110674007 – Uncharacterized protein in Aedes aegypti

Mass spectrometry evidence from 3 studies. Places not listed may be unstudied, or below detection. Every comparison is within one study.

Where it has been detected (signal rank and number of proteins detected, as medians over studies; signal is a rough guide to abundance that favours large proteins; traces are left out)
• Aag-2 cells; rank 450 of 1400 (1 study)
• Aag-2 cells (Aedes aegypti with Chikungunya virus); rank 460 of 1300 (1 study)
• midgut; rank 990 of 2900 (1 study)
• embryo (Aedes aegypti with Wolbachia pipientis); rank 620 of 1000 (1 study)